Proteins of mouse soleus muscle from 1 g controls in a hypergravity study [1-191 of 767]

Soleus muscle was collected from adult male C57BL/6J mice kept at normal gravity, as ground controls for animals exposed to 3 g hypergravity by centrifugation. The soleus is a postural muscle rich in slow oxidative fibres, and its mass and fibre make-up respond to mechanical loading. Proteins were measured by label-free LC-MS/MS.

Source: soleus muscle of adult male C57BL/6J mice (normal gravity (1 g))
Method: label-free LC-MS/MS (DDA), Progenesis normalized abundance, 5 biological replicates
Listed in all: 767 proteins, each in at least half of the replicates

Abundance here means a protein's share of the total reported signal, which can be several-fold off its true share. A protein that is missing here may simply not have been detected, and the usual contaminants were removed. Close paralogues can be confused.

| Rank | Gene | Accession | Description | Abundance (%) |
| --- | --- | --- | --- | --- |
| 1 | Ckm | P07310 | Creatine kinase M-type | 8.5 |
| 2 | Mb | P04247 | Myoglobin | 5.7 |
| 3 | Myl3 | P09542 | Myosin light chain 3 | 4.2 |
| 4 | Aldoa | P05064 | Fructose-bisphosphate aldolase A | 4.2 |
| 5 | Ca3 | P16015 | Carbonic anhydrase 3 | 3.2 |
| 6 | Gapdh | P16858 | Glyceraldehyde-3-phosphate dehydrogenase | 2.7 |
| 7 | Atp5f1b | P56480 | ATP synthase F(1) complex catalytic subunit beta, mitochondrial | 2.5 |
| 8 | Acta1 | P68134 | Actin, alpha skeletal muscle | 2.3 |
| 9 | Tpm2 | P58774 | Tropomyosin beta chain | 2.2 |
| 10 | Actn2 | Q9JI91 | Alpha-actinin-2 | 2.2 |
| 11 | Aco2 | Q99KI0 | Aconitate hydratase, mitochondrial | 2 |
| 12 | Mdh2 | P08249 | Malate dehydrogenase, mitochondrial | 1.9 |
| 13 | Fhl1 | P97447 | Four and a half LIM domains protein 1 | 1.9 |
| 14 | Tpm1 | P58771 | Tropomyosin alpha-1 chain | 1.9 |
| 15 | Myh7 | Q91Z83 | Myosin-7 | 1.8 |
| 16 | Myl1/Plcl1 | P05977 | Myosin light chain 1/3, skeletal muscle isoform | 1.6 |
| 17 | Eno3 | P21550 | Beta-enolase | 1.4 |
| 18 | Myl11 | P97457 | Myosin regulatory light chain 11 | 1.3 |
| 19 | Myh1 | Q5SX40 | Myosin-1 | 1.3 |
| 20 | Ckmt2 | Q6P8J7 | Creatine kinase S-type, mitochondrial | 1.3 |
| 21 | Des | P31001 | Desmin | 1.3 |
| 22 | Cryab | P23927 | Alpha-crystallin B chain | 1.2 |
| 23 | Pkm | P52480 | Pyruvate kinase PKM | 1.2 |
| 24 | Mdh1 | P14152 | Malate dehydrogenase, cytoplasmic | 1.2 |
| 25 | Tpm3 | P21107 | Tropomyosin alpha-3 chain | 1.1 |
| 26 | Fabp3 | P11404 | Fatty acid-binding protein, heart | 1.1 |
| 27 | Atp5f1a | Q03265 | ATP synthase F(1) complex subunit alpha, mitochondrial | 1 |
| 28 | Idh2/Sec31b | P54071 | Isocitrate dehydrogenase [NADP], mitochondrial | 1 |
| 29 | Myl2 | P51667 | Myosin regulatory light chain 2, ventricular/cardiac muscle isoform | 1 |
| 30 | Pgam2 | O70250 | Phosphoglycerate mutase 2 | 0.93 |
| 31 | Ldb3 | Q9JKS4 | LIM domain-binding protein 3 | 0.9 |
| 32 | Got2 | P05202 | Aspartate aminotransferase, mitochondrial | 0.9 |
| 33 | Got1 | P05201 | Aspartate aminotransferase, cytoplasmic | 0.82 |
| 34 | Tpi1 | P17751 | Triosephosphate isomerase | 0.81 |
| 35 | Pygm | Q9WUB3 | Glycogen phosphorylase, muscle form | 0.74 |
| 36 | Tnnt3 | Q9QZ47 | Troponin T, fast skeletal muscle | 0.64 |
| 37 | Ak1 | Q9R0Y5 | Adenylate kinase isoenzyme 1 | 0.64 |
| 38 | Atp2a1 | Q8R429 | Sarcoplasmic/endoplasmic reticulum calcium ATPase 1 | 0.59 |
| 39 | Tnni2 | P13412 | Troponin I, fast skeletal muscle | 0.57 |
| 40 | Ldhb | P16125 | L-lactate dehydrogenase B chain | 0.53 |
| 41 | Pgk1 | P09411 | Phosphoglycerate kinase 1 | 0.5 |
| 42 | Myh8 | P13542 | Myosin-8 | 0.47 |
| 43 | Myot | Q9JIF9 | Myotilin | 0.44 |
| 44 | Ldha | P06151 | L-lactate dehydrogenase A chain | 0.4 |
| 45 | Gpi | P06745 | Glucose-6-phosphate isomerase | 0.36 |
| 46 | Hspb6 | Q5EBG6 | Heat shock protein beta-6 | 0.33 |
| 47 | Etfb | Q9DCW4 | Electron transfer flavoprotein subunit beta | 0.33 |
| 48 | Uqcrc1 | Q9CZ13 | Cytochrome b-c1 complex subunit 1, mitochondrial | 0.32 |
| 49 | Acaa2 | Q8BWT1 | 3-ketoacyl-CoA thiolase, mitochondrial | 0.31 |
| 50 | Vdac1 | Q60932 | Non-selective voltage-gated ion channel VDAC1 | 0.3 |
| 51 | Pfkm | P47857 | ATP-dependent 6-phosphofructokinase, muscle type | 0.29 |
| 52 | Tnni1 | Q9WUZ5 | Troponin I, slow skeletal muscle | 0.29 |
| 53 | Acadl | P51174 | Long-chain specific acyl-CoA dehydrogenase, mitochondrial | 0.29 |
| 54 | Etfa | Q99LC5 | Electron transfer flavoprotein subunit alpha, mitochondrial | 0.29 |
| 55 | Tnnt1 | O88346 | Troponin T, slow skeletal muscle | 0.26 |
| 56 | Hspb1 | P14602 | Heat shock protein beta-1 | 0.25 |
| 57 | Hspa8 | P63017 | Heat shock cognate 71 kDa protein | 0.25 |
| 58 | Pdlim5 | Q8CI51 | PDZ and LIM domain protein 5 | 0.24 |
| 59 | Ogdh | Q60597 | 2-oxoglutarate dehydrogenase complex component E1 | 0.24 |
| 60 | Flnc | Q8VHX6 | Filamin-C | 0.22 |
| 61 | Col1a2 | Q01149 | Collagen alpha-2(I) chain | 0.22 |
| 62 | Sdha | Q8K2B3 | Succinate dehydrogenase [ubiquinone] flavoprotein subunit, mitochondrial | 0.22 |
| 63 | Myh4 | Q5SX39 | Myosin-4 | 0.21 |
| 64 | Myoz2 | Q9JJW5 | Myozenin-2 | 0.21 |
| 65 | Casq1 | O09165 | Calsequestrin-1 | 0.21 |
| 66 | Acadm | P45952 | Medium-chain specific acyl-CoA dehydrogenase, mitochondrial | 0.21 |
| 67 | Idh3a | Q9D6R2 | Isocitrate dehydrogenase [NAD] subunit alpha, mitochondrial | 0.2 |
| 68 | Dbi | P31786 | Acyl-CoA-binding protein | 0.2 |
| 69 | Tnnc1 | P19123 | Troponin C, slow skeletal and cardiac muscles | 0.19 |
| 70 | Hadha | Q8BMS1 | Trifunctional enzyme subunit alpha, mitochondrial | 0.19 |
| 71 | Cs | Q9CZU6 | Citrate synthase, mitochondrial | 0.18 |
| 72 | Uqcrc2 | Q9DB77 | Cytochrome b-c1 complex subunit 2, mitochondrial | 0.18 |
| 73 | Ankrd2 | Q9WV06 | Ankyrin repeat domain-containing protein 2 | 0.18 |
| 74 | Slc25a4 | P48962 | ADP/ATP translocase 1 | 0.18 |
| 75 | Tnnc2 | P20801 | Troponin C, skeletal muscle | 0.18 |
| 76 | Fh | P97807 | Fumarate hydratase, mitochondrial | 0.18 |
| 77 | Ttn | A2ASS6 | Titin | 0.17 |
| 78 | Akr1b1 | P45376 | Aldo-keto reductase family 1 member B1 | 0.17 |
| 79 | Cox4i1 | P19783 | Cytochrome c oxidase subunit 4 isoform 1, mitochondrial | 0.17 |
| 80 | Pdha1 | P35486 | Pyruvate dehydrogenase E1 component subunit alpha, somatic form, mitochondrial | 0.16 |
| 81 | Pgm1 | Q9D0F9 | Phosphoglucomutase-1 | 0.16 |
| 82 | Cox5a | P12787 | Cytochrome c oxidase subunit 5A, mitochondrial | 0.16 |
| 83 | Fabp4 | P04117 | Fatty acid-binding protein, adipocyte | 0.15 |
| 84 | Hadhb | Q99JY0 | Trifunctional enzyme subunit beta, mitochondrial | 0.15 |
| 85 | Acadvl | P50544 | Very long-chain specific acyl-CoA dehydrogenase, mitochondrial | 0.15 |
| 86 | Ugp2 | Q91ZJ5 | UTP--glucose-1-phosphate uridylyltransferase | 0.15 |
| 87 | Col1a1 | P11087 | Collagen alpha-1(I) chain | 0.15 |
| 88 | Atp5pd | Q9DCX2 | ATP synthase peripheral stalk subunit d, mitochondrial | 0.15 |
| 89 | Dld | O08749 | Dihydrolipoyl dehydrogenase, mitochondrial | 0.15 |
| 90 | Acat1 | Q8QZT1 | Acetyl-CoA acetyltransferase, mitochondrial | 0.14 |
| 91 | Myoz1 | Q9JK37 | Myozenin-1 | 0.14 |
| 92 | Hsp90ab1 | P11499 | Heat shock protein HSP 90-beta | 0.14 |
| 93 | Park7 | Q99LX0 | Parkinson disease protein 7 homolog | 0.13 |
| 94 | Cox6b1 | P56391 | Cytochrome c oxidase subunit 6B1 | 0.13 |
| 95 | Aldh6a1 | Q9EQ20 | Methylmalonate-semialdehyde/malonate-semialdehyde dehydrogenase [acylating], mitochondrial | 0.12 |
| 96 | Pdhb | Q9D051 | Pyruvate dehydrogenase E1 component subunit beta, mitochondrial | 0.12 |
| 97 | Nipsnap2 | O55126 | Protein NipSnap homolog 2 | 0.12 |
| 98 | Csrp3 | P50462 | Cysteine and glycine-rich protein 3 | 0.12 |
| 99 | Adss1 | P28650 | Adenylosuccinate synthetase isozyme 1 | 0.12 |
| 100 | Ndrg2 | Q9QYG0 | Protein NDRG2 | 0.12 |
| 101 | Tf | Q921I1 | Serotransferrin | 0.11 |
| 102 | Eci1 | P42125 | Enoyl-CoA delta isomerase 1, mitochondrial | 0.11 |
| 103 | Suclg1 | Q9WUM5 | Succinate--CoA ligase [ADP/GDP-forming] subunit alpha, mitochondrial | 0.11 |
| 104 | Hadh | Q61425 | Hydroxyacyl-coenzyme A dehydrogenase, mitochondrial | 0.11 |
| 105 | Cfl2 | P45591 | Cofilin-2 | 0.11 |
| 106 | Prdx2 | Q61171 | Peroxiredoxin-2 | 0.11 |
| 107 | Pebp1 | P70296 | Phosphatidylethanolamine-binding protein 1 | 0.1 |
| 108 | Srl | Q7TQ48 | Sarcalumenin | 0.1 |
| 109 | Sucla2 | Q9Z2I9 | Succinate--CoA ligase [ADP-forming] subunit beta, mitochondrial | 0.1 |
| 110 | Ywhae | P62259 | 14-3-3 protein epsilon | 0.1 |
| 111 | Prdx1/Prdx4 | P35700 | Peroxiredoxin-1 | 0.097 |
| 112 | Myom1 | Q62234 | Myomesin-1 | 0.096 |
| 113 | Fmod | P50608 | Fibromodulin | 0.096 |
| 114 | Hspd1 | P63038 | 60 kDa heat shock protein, mitochondrial | 0.095 |
| 115 | Atp5po | Q9DB20 | ATP synthase peripheral stalk subunit OSCP, mitochondrial | 0.093 |
| 116 | Sod1 | P08228 | Superoxide dismutase [Cu-Zn] | 0.09 |
| 117 | Aldh2 | P47738 | Aldehyde dehydrogenase, mitochondrial | 0.088 |
| 118 | Prdx5 | P99029 | Peroxiredoxin-5, mitochondrial | 0.088 |
| 119 | Eef1a2 | P62631 | Elongation factor 1-alpha 2 | 0.088 |
| 120 | Myl6b | Q8CI43 | Myosin light chain 6B | 0.087 |
| 121 | Gatd3 | Q9D172 | Glutamine amidotransferase-like class 1 domain-containing protein 3, mitochondrial | 0.086 |
| 122 | Vim | P20152 | Vimentin | 0.085 |
| 123 | Atp2a2 | O55143 | Sarcoplasmic/endoplasmic reticulum calcium ATPase 2 | 0.083 |
| 124 | Nme2 | Q01768 | Nucleoside diphosphate kinase B | 0.083 |
| 125 | Hspa9 | P38647 | Stress-70 protein, mitochondrial | 0.08 |
| 126 | Gys1 | Q9Z1E4 | Glycogen [starch] synthase, muscle | 0.08 |
| 127 | Coq9 | Q8K1Z0 | Ubiquinone biosynthesis protein COQ9, mitochondrial | 0.08 |
| 128 | Dlat | Q8BMF4 | Dihydrolipoyllysine-residue acetyltransferase component of pyruvate dehydrogenase complex, mitochondrial | 0.079 |
| 129 | Synpo2 | Q91YE8 | Synaptopodin-2 | 0.079 |
| 130 | Eef2 | P58252 | Elongation factor 2 | 0.078 |
| 131 | Ywhag/Sfn | P61982 | 14-3-3 protein gamma | 0.078 |
| 132 | Wdr1 | O88342 | WD repeat-containing protein 1 | 0.077 |
| 133 | Atp5f1d | Q9D3D9 | ATP synthase F(1) complex subunit delta, mitochondrial | 0.076 |
| 134 | Trim72 | Q1XH17 | Tripartite motif-containing protein 72 | 0.074 |
| 135 | Ndufv1 | Q91YT0 | NADH dehydrogenase [ubiquinone] flavoprotein 1, mitochondrial | 0.073 |
| 136 | Cycs | P62897 | Cytochrome c, somatic | 0.072 |
| 137 | Oxct1 | Q9D0K2 | Succinyl-CoA:3-ketoacid coenzyme A transferase 1, mitochondrial | 0.071 |
| 138 | Ndufs1 | Q91VD9 | NADH-ubiquinone oxidoreductase 75 kDa subunit, mitochondrial | 0.071 |
| 139 | Ivd | Q9JHI5 | Isovaleryl-CoA dehydrogenase, mitochondrial | 0.07 |
| 140 | Decr1 | Q9CQ62 | 2,4-dienoyl-CoA reductase [(3E)-enoyl-CoA-producing], mitochondrial | 0.07 |
| 141 | Gstp1 | P19157 | Glutathione S-transferase P 1 | 0.069 |
| 142 | Pdlim1 | O70400 | PDZ and LIM domain protein 1 | 0.068 |
| 143 | Vcp/Afg2a | Q01853 | Transitional endoplasmic reticulum ATPase | 0.067 |
| 144 | Actn3 | O88990 | Alpha-actinin-3 | 0.065 |
| 145 | Eno1 | P17182 | Alpha-enolase | 0.065 |
| 146 | Uqcrh | P99028 | Cytochrome b-c1 complex subunit 6, mitochondrial | 0.065 |
| 147 | Ppia | P17742 | Peptidyl-prolyl cis-trans isomerase A | 0.064 |
| 148 | Sod2 | P09671 | Superoxide dismutase [Mn], mitochondrial | 0.064 |
| 149 | Lgals1 | P16045 | Galectin-1 | 0.063 |
| 150 | Cox6c | Q9CPQ1 | Cytochrome c oxidase subunit 6C | 0.063 |
| 151 | Lmna | P48678 | Prelamin-A/C | 0.063 |
| 152 | Gyg1 | Q9R062 | Glycogenin-1 | 0.06 |
| 153 | Idh3g | P70404 | Isocitrate dehydrogenase [NAD] subunit gamma 1, mitochondrial | 0.059 |
| 154 | Atp5me | Q06185 | ATP synthase F(0) complex subunit e, mitochondrial | 0.057 |
| 155 | Atp5mk | Q78IK2 | ATP synthase F(0) complex subunit k, mitochondrial | 0.056 |
| 156 | Acsl1 | P41216 | Long-chain-fatty-acid--CoA ligase 1 | 0.055 |
| 157 | Cox6a2 | P43023 | Cytochrome c oxidase subunit 6A2, mitochondrial | 0.054 |
| 158 | Prdx6 | O08709 | Peroxiredoxin-6 | 0.052 |
| 159 | Serpina3k | P07759 | Serine protease inhibitor A3K | 0.052 |
| 160 | Atp5f1c | Q91VR2 | ATP synthase F(1) complex subunit gamma, mitochondrial | 0.052 |
| 161 | Cyc1 | Q9D0M3 | Cytochrome c1, heme protein, mitochondrial | 0.052 |
| 162 | Myom3 | A2ABU4 | Myomesin-3 | 0.051 |
| 163 | Dlst | Q9D2G2 | Dihydrolipoyllysine-residue succinyltransferase component of 2-oxoglutarate dehydrogenase complex, mitochondrial | 0.05 |
| 164 | Klhl41 | A2AUC9 | Kelch-like protein 41 | 0.049 |
| 165 | Slc25a3 | Q8VEM8 | Solute carrier family 25 member 3 | 0.049 |
| 166 | Arhgdia | Q99PT1 | Rho GDP-dissociation inhibitor 1 | 0.048 |
| 167 | Atp5pf | P97450 | ATP synthase peripheral stalk subunit F6, mitochondrial | 0.047 |
| 168 | Ndufv2 | Q9D6J6 | NADH dehydrogenase [ubiquinone] flavoprotein 2, mitochondrial | 0.047 |
| 169 | Selenbp1 | P17563 | Methanethiol oxidase | 0.046 |
| 170 | Adsl | P54822 | Adenylosuccinate lyase | 0.046 |
| 171 | Smyd1 | P97443 | Histone-lysine N-methyltransferase Smyd1 | 0.046 |
| 172 | Plec | Q9QXS1 | Plectin | 0.045 |
| 173 | Macrod1 | Q922B1 | ADP-ribose glycohydrolase MACROD1 | 0.044 |
| 174 | Lmcd1 | Q8VEE1 | LIM and cysteine-rich domains protein 1 | 0.044 |
| 175 | Phpt1 | Q9DAK9 | 14 kDa phosphohistidine phosphatase | 0.043 |
| 176 | Atp5pb | Q9CQQ7 | ATP synthase peripheral stalk subunit b, mitochondrial | 0.043 |
| 177 | Mtco2 | P00405 | Cytochrome c oxidase subunit 2 | 0.042 |
| 178 | Bdh1 | Q80XN0 | D-beta-hydroxybutyrate dehydrogenase, mitochondrial | 0.041 |
| 179 | Pvalb | P32848 | Parvalbumin alpha | 0.041 |
| 180 | Capza2 | P47754 | F-actin-capping protein subunit alpha-2 | 0.04 |
| 181 | Hint1 | P70349 | Adenosine 5'-monophosphoramidase HINT1 | 0.04 |
| 182 | Prdx3 | P20108 | Thioredoxin-dependent peroxide reductase, mitochondrial | 0.04 |
| 183 | Sdhb | Q9CQA3 | Succinate dehydrogenase [ubiquinone] iron-sulfur subunit, mitochondrial | 0.039 |
| 184 | Uqcrfs1 | Q9CR68 | Cytochrome b-c1 complex subunit Rieske, mitochondrial | 0.038 |
| 185 | Pdlim3 | O70209 | PDZ and LIM domain protein 3 | 0.038 |
| 186 | Apoa1 | Q00623 | Apolipoprotein A-I | 0.037 |
| 187 | Ndufa8 | Q9DCJ5 | NADH dehydrogenase [ubiquinone] 1 alpha subcomplex subunit 8 | 0.036 |
| 188 | Ndufb4 | Q9CQC7 | NADH dehydrogenase [ubiquinone] 1 beta subcomplex subunit 4 | 0.036 |
| 189 | Ndufs6 | P52503 | NADH dehydrogenase [ubiquinone] iron-sulfur protein 6, mitochondrial | 0.036 |
| 190 | Hspe1 | Q64433 | 10 kDa heat shock protein, mitochondrial | 0.036 |
| 191 | Anxa6 | P14824 | Annexin A6 | 0.036 |

Creatine kinase, myoglobin and myosin light chains lead, alongside glycolytic and mitochondrial enzymes, as expected for working skeletal muscle.